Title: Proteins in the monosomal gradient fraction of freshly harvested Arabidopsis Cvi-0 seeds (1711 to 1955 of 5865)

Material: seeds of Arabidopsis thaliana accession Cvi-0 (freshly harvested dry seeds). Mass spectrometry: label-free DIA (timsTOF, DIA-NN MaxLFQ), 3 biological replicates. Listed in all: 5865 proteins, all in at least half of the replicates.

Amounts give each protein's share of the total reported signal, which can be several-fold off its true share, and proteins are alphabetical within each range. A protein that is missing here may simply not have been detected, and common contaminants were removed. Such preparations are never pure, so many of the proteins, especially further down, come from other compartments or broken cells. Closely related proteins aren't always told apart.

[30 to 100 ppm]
• ABCF4 ABC transporter F family member 4
• ABCI6 ABC transporter I family member 6, chloroplastic — usual location: plastid and chloroplast
• ACLA-2/ACLA-1 ATP-citrate synthase alpha chain protein 2 — usual location: cytoplasm and cytosol
• ACR12 ACT domain-containing protein ACR12 — usual location: plastid and chloroplast
• AGO1 Protein argonaute 1 — usual location: cytoplasm
• AHA2/AHA1 ATPase 2, plasma membrane-type — usual location: cell membrane
• ALY1 THO complex subunit 4A — usual location: nucleus and nucleoplasm
• AMC4 Metacaspase-4 — usual location: cytoplasm and cytosol
• APF2 Aspartyl protease family protein 2
• ARGAH1 Arginase 1, mitochondrial — usual location: mitochondrion
• ARL8C ADP-ribosylation factor-like protein 8c — usual location: late endosome membrane and lysosome
• At1g01800 AT1G01800 protein
• At1g04430 Probable methyltransferase PMT8 — usual location: Golgi
• At1g04830 Ypt/Rab-GAP domain of gyp1p superfamily protein
• At1g04850 F13M7.16 protein
• At1g05150 Uncharacterized TPR repeat-containing protein At1g05150
• At1g09620 Leucine--tRNA ligase, cytoplasmic — usual location: cytoplasm and cytosol
• At1g11930 Pyridoxal phosphate homeostasis protein
• At1g14010 Transmembrane emp24 domain-containing protein p24delta7 — usual location: endoplasmic reticulum and Golgi
• At1g16210 Coiled-coil protein
• At1g21670 DPP6 amino-terminal domain protein
• At1g22510 E3 ubiquitin-protein ligase RNF170-like protein (DUF 1232)
• At1g26550 Peptidyl-prolyl cis-trans isomerase
• At1g30070 Calcyclin-binding protein
• At1g30700 Berberine bridge enzyme-like 8 — usual location: secreted and cell wall
• At1g47640 BOS complex subunit TMEM147
• At1g47840 Hexokinase-like 1 protein
• At1g52510 Alpha/beta-Hydrolases superfamily protein
• At1g66250 Glucan endo-1,3-beta-glucosidase 2 — usual location: cell membrane
• At1g67680 Signal recognition particle subunit SRP72
• At1g77480 Aspartic proteinase Asp1
• At1g79010/At1g16700 NADH dehydrogenase [ubiquinone] iron-sulfur protein 8-A, mitochondrial — usual location: mitochondrion
• At2g05830 Methylthioribose-1-phosphate isomerase — usual location: cytoplasm and nucleus
• At2g20280 Zinc finger CCCH domain-containing protein 21
• At2g25970 F17H15.1/F17H15.1
• At2g26750 soluble epoxide hydrolase
• At2g35410 Putative chloroplast RNA binding protein
• At2g39960 Signal peptidase complex subunit 2 — usual location: endoplasmic reticulum
• At2g46140 Desiccation-related protein At2g46140
• At3g02740 Eukaryotic aspartyl protease family protein
• At3g04560 F7O18.3 protein
• At3g10200 Probable methyltransferase PMT6 — usual location: endoplasmic reticulum
• At3g12010 C18orf8
• At3g12390 Nascent polypeptide-associated complex subunit alpha-like protein 1
• At3g12860 Nucleolar protein 56
• At3g15360 Thioredoxin M4, chloroplastic — usual location: plastid and chloroplast
• At3g17640 Leucine-rich repeat (LRR) family protein
• At3g19340 Aminopeptidase (DUF3754)
• At3g25545 AT3g25550/MWL2_17
• At3g27230 At3g27230
• At3g48410 Alpha/beta-Hydrolases superfamily protein
• At4g00090 AT4g00090/F6N15_8
• At4g13780 Methionine--tRNA ligase, cytoplasmic — usual location: cytoplasm and cytosol
• At4g14100 Uncharacterized protein At4g14100
• At4g24830 Argininosuccinate synthase, chloroplastic — usual location: plastid and chloroplast
• At4g29490 Xaa-Pro dipeptidase
• At4g32130 ER membrane protein complex subunit 7 homolog — usual location: membrane
• At4g32920 Glycine-rich protein
• At4g35360 At4g35360/F23E12_80
• At4g39420 Spatacsin carboxy-terminus protein
• At5g01750 Protein LURP-one-related 15
• At5g06830 CDK5RAP3 protein homolog
• At5g07340 Calnexin homolog 2 — usual location: endoplasmic reticulum
• At5g08300 Succinate--CoA ligase [ADP-forming] subunit alpha-1, mitochondrial — usual location: mitochondrion
• At5g14430 Probable methyltransferase PMT9 — usual location: Golgi
• At5g16400 Thioredoxin F2, chloroplastic — usual location: plastid and chloroplast
• At5g16450/At3g02770 Putative 4-hydroxy-4-methyl-2-oxoglutarate aldolase 2
• At5g23400 Disease resistance protein-like
• At5g27970 ARM repeat superfamily protein
• At5g42220 AT5g42220/K5J14_2
• At5g45310 AT5g45310/K9E15_9
• At5g51830 Probable fructokinase-7
• At5g53850 Probable bifunctional methylthioribulose-1-phosphate dehydratase/enolase-phosphatase E1
• At5g58090 Glucan endo-1,3-beta-glucosidase 6 — usual location: cell membrane
• ATL6 E3 ubiquitin-protein ligase ATL6 — usual location: membrane
• atpE ATP synthase epsilon chain, chloroplastic — usual location: plastid and chloroplast
• B3GALT12 Probable beta-1,3-galactosyltransferase 12 — usual location: Golgi
• BAM5 Beta-amylase 5 — usual location: cytoplasm
• BETAA-AD Beta-adaptin-like protein A — usual location: Golgi and cytoplasmic vesicle
• BIG2 Brefeldin A-inhibited guanine nucleotide-exchange protein 2 — usual location: cytoplasm and cytosol
• BIG3 Brefeldin A-inhibited guanine nucleotide-exchange protein 3 — usual location: cytoplasm and cytosol
• BSL2 Serine/threonine-protein phosphatase BSL2 — usual location: cytoplasm and cell membrane
• BXL1 Beta-D-xylosidase 1 — usual location: secreted and extracellular space
• BXL7 Probable beta-D-xylosidase 7 — usual location: secreted and extracellular space
• CATHB2 Cathepsin B-like protease 2 — usual location: vacuole
• CBR2 NADH-cytochrome b5 reductase-like protein — usual location: mitochondrion
• CCP1 AT2G34560 protein
• CCX4 Cation/calcium exchanger 4 — usual location: membrane
• CHY1 3-hydroxyisobutyryl-CoA hydrolase 1 — usual location: peroxisome
• COG5 Conserved oligomeric Golgi complex subunit 5 — usual location: Golgi
• CPSF73-I Cleavage and polyadenylation specificity factor subunit 3-I — usual location: nucleus
• CXE8 Probable carboxylesterase 8
• CYP37 Peptidyl-prolyl cis-trans isomerase CYP37, chloroplastic — usual location: plastid and chloroplast
• CYP75B1 Flavonoid 3'-monooxygenase — usual location: endoplasmic reticulum
• CYP97B3 Cytochrome P450 97B3, chloroplastic — usual location: plastid and chloroplast
• CYS5 Cysteine proteinase inhibitor 5 — usual location: secreted
• DCP2 mRNA-decapping enzyme subunit 2 — usual location: cytoplasm and p-body
• DDI1 Protein DNA-DAMAGE INDUCIBLE 1 — usual location: cytoplasm and cytosol
• DEK4 DEK domain-containing chromatin-associated protein 4 — usual location: nucleus and nucleolus
• DEX1 Protein DEFECTIVE IN EXINE FORMATION 1 — usual location: cell membrane
• DGAT1 Diacylglycerol O-acyltransferase 1 — usual location: plastid and chloroplast
• DIT1 Dicarboxylate transporter 1, chloroplastic — usual location: plastid and chloroplast
• DL4070W Uncharacterized protein
• DLD D-lactate dehydrogenase [cytochrome], mitochondrial — usual location: mitochondrion
• DOX1 Alpha-dioxygenase 1 — usual location: lipid droplet
• DRP3A Dynamin-related protein 3A — usual location: mitochondrion and peroxisome
• EIF2B Eukaryotic translation initiation factor 2 subunit beta — usual location: cytoplasm and cytosol
• EMB2731 ER membrane protein complex subunit 8/9 homolog
• EMB2765 P-loop containing nucleoside triphosphate hydrolases superfamily protein
• ERD2A ER lumen protein-retaining receptor A — usual location: endoplasmic reticulum
• ERF1-3/ERF1-2 Eukaryotic peptide chain release factor subunit 1-3 — usual location: cytoplasm
• EXL3 Protein EXORDIUM-like 3 — usual location: secreted and extracellular space
• F13G24.260 Furry
• F21O3.3 glucan endo-1,3-beta-D-glucosidase
• F4P12_260 Tetratricopeptide repeat (TPR)-like superfamily protein
• F9D16.290 Pectin lyase-like superfamily protein
• FHY Bifunctional riboflavin kinase/FMN phosphatase
• FLA16 Fasciclin-like arabinogalactan protein 16 — usual location: secreted
• FLK Flowering locus K homology domain — usual location: nucleus and cytoplasm
• FOLD4 Bifunctional protein FolD 4, chloroplastic — usual location: plastid and chloroplast
• FRO1 NADH dehydrogenase [ubiquinone] iron-sulfur protein 4, mitochondrial — usual location: mitochondrion
• FUM1 Fumarate hydratase 1, mitochondrial — usual location: mitochondrion
• G6PD4 Inactive glucose-6-phosphate 1-dehydrogenase 4, chloroplastic — usual location: plastid and chloroplast
• GDPDL3 Glycerophosphodiester phosphodiesterase GDPDL3 — usual location: cell membrane
• GLDP2 Glycine dehydrogenase (decarboxylating) 2, mitochondrial — usual location: mitochondrion
• GLXI-LIKE At2g32090/F22D22.16
• GRXS17 Monothiol glutaredoxin-S17 — usual location: cytoplasm
• GSTU17 Glutathione S-transferase U17 — usual location: cytoplasm and cytosol
• HCF244 Protein HIGH CHLOROPHYLL FLUORESCENCE PHENOTYPE 244, chloroplastic — usual location: plastid and chloroplast
• HGL1 Heteroglycan glucosidase 1
• HMT3 Homocysteine S-methyltransferase 3
• HPR3 Glyoxylate/hydroxypyruvate reductase HPR3
• HRD1B ERAD-associated E3 ubiquitin-protein ligase HRD1B — usual location: endoplasmic reticulum
• HRU1 AT3G03270 protein
• HSP15.7 15.7 kDa heat shock protein, peroxisomal — usual location: peroxisome
• IMPA4 Importin subunit alpha-4 — usual location: nucleus
• ITPK1 Inositol-tetrakisphosphate 1-kinase 1
• ITPK4 Inositol 1,3,4-trisphosphate 5/6-kinase 4
• KDSA2 2-dehydro-3-deoxyphosphooctonate aldolase 2 — usual location: cytoplasm
• KIN10 SNF1-related protein kinase catalytic subunit alpha KIN10 — usual location: plastid and chloroplast
• KIN11 SNF1-related protein kinase catalytic subunit alpha KIN11 — usual location: plastid and chloroplast
• LACS8 Long chain acyl-CoA synthetase 8
• LACS9 Long chain acyl-CoA synthetase 9, chloroplastic — usual location: plastid and chloroplast
• LKR/SDH Alpha-aminoadipic semialdehyde synthase — usual location: cytoplasm
• LTP6 Non-specific lipid-transfer protein 6
• LUC7RL Arginine-aspartate-rich RNA binding protein-like
• LYSA1/LYSA2 Diaminopimelate decarboxylase 1, chloroplastic — usual location: plastid and chloroplast
• MPA24.10 2-oxoglutarate dehydrogenase, mitochondrial
• MSBP1 Membrane steroid-binding protein 1 — usual location: cell membrane and endosome membrane
• MT-CYB Cytochrome b — usual location: mitochondrion
• NAGK Acetylglutamate kinase, chloroplastic — usual location: plastid and chloroplast
• NAT5 Nucleobase-ascorbate transporter 5 — usual location: membrane
• ND4 NADH-ubiquinone oxidoreductase chain 4 — usual location: mitochondrion
• NHL2 NDR1/HIN1-like protein 2 — usual location: cell membrane
• NOT11 CCR4-NOT transcription complex subunit 11
• NRPB11 DNA-directed RNA polymerases II, IV and V subunit 11 — usual location: nucleus
• NTF2 Nuclear transport factor 2 — usual location: cytoplasm and nucleus
• NTR2 Thioredoxin reductase 2 — usual location: cytoplasm and mitochondrion
• OEP163 Outer envelope pore protein 16-3, chloroplastic/mitochondrial — usual location: plastid and chloroplast
• OST3B Probable dolichyl-diphosphooligosaccharide--protein glycosyltransferase subunit 3B — usual location: endoplasmic reticulum
• OVA6 Proline--tRNA ligase, chloroplastic/mitochondrial — usual location: plastid and chloroplast
• P5CSB Delta-1-pyrroline-5-carboxylate synthase B
• PAGR Protein PECTIC ARABINOGALACTAN SYNTHESIS-RELATED — usual location: Golgi
• PBB2 Proteasome subunit beta type-7-B — usual location: cytoplasm and nucleus
• PBC1 Proteasome subunit beta type-3-A — usual location: cytoplasm and nucleus
• PCAP1 Plasma membrane-associated cation-binding protein 1 — usual location: cell membrane and cytoplasm
• PDIL5-2 Protein disulfide-isomerase 5-2 — usual location: membrane
• PDR2 Probable manganese-transporting ATPase PDR2 — usual location: endoplasmic reticulum
• PDX11 Pyridoxal 5'-phosphate synthase subunit PDX1.1 — usual location: cytoplasm
• petC Cytochrome b6-f complex iron-sulfur subunit, chloroplastic — usual location: plastid and chloroplast
• PFP-ALPHA2 Pyrophosphate--fructose 6-phosphate 1-phosphotransferase subunit alpha 2 — usual location: cytoplasm
• PIP1.4 Probable aquaporin PIP1-4 — usual location: cell membrane
• PLC2 Phosphoinositide phospholipase C 2 — usual location: cell membrane
• PLR3 Probable pinoresinol-lariciresinol reductase 3
• PNSL5 Photosynthetic NDH subunit of lumenal location 5, chloroplastic — usual location: plastid and chloroplast
• PPD6 PsbP domain-containing protein 6, chloroplastic — usual location: plastid and chloroplast
• PROC1 Pyrroline-5-carboxylate reductase — usual location: cytoplasm
• PSAE2 Photosystem I reaction center subunit IV B, chloroplastic — usual location: plastid and chloroplast
• PUMP1 Mitochondrial uncoupling protein 1 — usual location: mitochondrion
• PURA1 Transcription factor Pur-alpha 1 — usual location: nucleus
• PYR4 Dihydroorotase, mitochondrial — usual location: mitochondrion
• QSOX2 Sulfhydryl oxidase 2 — usual location: secreted
• RABA4C/RABA4A/RABA4B Ras-related protein RABA4c — usual location: cell membrane
• RBSK Ribokinase — usual location: plastid and chloroplast
• RER1C Protein RER1C — usual location: membrane
• RGP4 Probable UDP-arabinopyranose mutase 4 — usual location: cytoplasm and cytosol
• RICE1 Protein RISC-INTERACTING CLEARING 3'-5' EXORIBONUCLEASE 1 — usual location: cytoplasm
• ROG2 Trafficking protein particle complex subunit-like protein
• RPL13 Large ribosomal subunit protein uL13c — usual location: plastid and chloroplast
• RPL18AD Large ribosomal subunit protein eL20w
• RPL21 Large ribosomal subunit protein bL21c — usual location: plastid and chloroplast
• RPL34B Large ribosomal subunit protein eL34y
• RPN1B 26S proteasome non-ATPase regulatory subunit 2 homolog B
• RZ1C Glycine-rich RNA-binding protein RZ1C — usual location: nucleus
• SAL1 3'(2'),5'-bisphosphate nucleotidase 1
• SAP130A/SAP130B Spliceosome-associated protein 130 A — usual location: nucleus
• SCD1 DENN domain and WD repeat-containing protein SCD1 — usual location: cell membrane and cytoplasmic vesicle
• SCD2 Coiled-coil domain-containing protein SCD2 — usual location: cell membrane and cytoplasmic vesicle
• SCPL29 Serine carboxypeptidase-like 29 — usual location: secreted
• SCPL35 Serine carboxypeptidase-like 35 — usual location: secreted
• SEC13A Protein transport protein SEC13 homolog A — usual location: Golgi and endoplasmic reticulum
• SELO Selenoprotein O
• SIA2 Sialyltransferase-like protein 2 — usual location: Golgi
• SIR Assimilatory sulfite reductase (ferredoxin), chloroplastic — usual location: plastid and chloroplast
• SPMS Spermine synthase
• SPPA Serine protease SPPA, chloroplastic — usual location: plastid and chloroplast
• SRK2G Serine/threonine-protein kinase SRK2G — usual location: nucleus
• SSU3 3-isopropylmalate dehydratase small subunit 3 — usual location: plastid and chloroplast
• STR4 Rhodanese-like domain-containing protein 4, chloroplastic — usual location: plastid and chloroplast
• STY17 Serine/threonine-protein kinase STY17 — usual location: cytoplasm and cytosol
• SYP61 Syntaxin-61 — usual location: Golgi and prevacuolar compartment membrane
• SYP71 Syntaxin-71 — usual location: membrane
• T12C14_60 Carbohydrate-binding-like fold
• T23J7.130 Aldose 1-epimerase
• THFS Formate--tetrahydrofolate ligase
• TIC21 Protein TIC 21, chloroplastic — usual location: plastid and chloroplast
• TMN10 Transmembrane 9 superfamily member 10 — usual location: endosome membrane and Golgi
• TOC159 Translocase of chloroplast 159, chloroplastic — usual location: plastid and chloroplast
• TOC34 Translocase of chloroplast 34, chloroplastic — usual location: plastid and chloroplast
• TOC75-3 Protein TOC75-3, chloroplastic — usual location: plastid and chloroplast
• TOM20-2 Mitochondrial import receptor subunit TOM20-2 — usual location: mitochondrion
• TOM2AH2 Tetraspanin-18 — usual location: membrane and vacuole
• TRS130 Trafficking protein particle complex II-specific subunit 130 homolog — usual location: Golgi and early endosome
• TUBB2/TUBB3 Tubulin beta-2 chain — usual location: cytoplasm and cytoskeleton
• TUBB7 Tubulin beta-7 chain — usual location: cytoplasm and cytoskeleton
• TUBG1/TUBG2 Tubulin gamma-1 chain — usual location: cytoplasm and cytoskeleton
• TWD40-1 Transducin/WD40 repeat-like superfamily protein
• UBC30 Ubiquitin-conjugating enzyme E2 30
• UBP3 Ubiquitin carboxyl-terminal hydrolase 3 — usual location: nucleus
• UEV1D Ubiquitin-conjugating enzyme E2 variant 1D
• UGD2 UDP-glucose 6-dehydrogenase 2
• UGD3 UDP-glucose 6-dehydrogenase 3
• UGT74F1/UGT74F2 Flavonol 7-O-beta-glucosyltransferase UGT74F1
• UPL3 E3 ubiquitin-protein ligase UPL3
• VAC14 Protein VAC14 homolog — usual location: cytoplasm and vacuole
• VAMP714 Vesicle-associated membrane protein 714 — usual location: Golgi
• VDE1 Violaxanthin de-epoxidase, chloroplastic — usual location: plastid and chloroplast
• VHA-d1 V-type proton ATPase subunit d1 — usual location: vacuole
• VPS2.1 Vacuolar protein sorting-associated protein 2 homolog 1 — usual location: endosome
• VPS26A/VPS26B Vacuolar protein sorting-associated protein 26A — usual location: cytoplasm and endosome membrane
• WIN1 Acetylornithine aminotransferase, chloroplastic/mitochondrial — usual location: plastid and chloroplast
• XDH1 Xanthine dehydrogenase 1
• XXT5 Probable xyloglucan 6-xylosyltransferase 5 — usual location: Golgi
• Y14 RNA-binding protein Y14 — usual location: nucleus and nucleolus
• ZEU1 Thymidylate kinase — usual location: mitochondrion and cytoplasm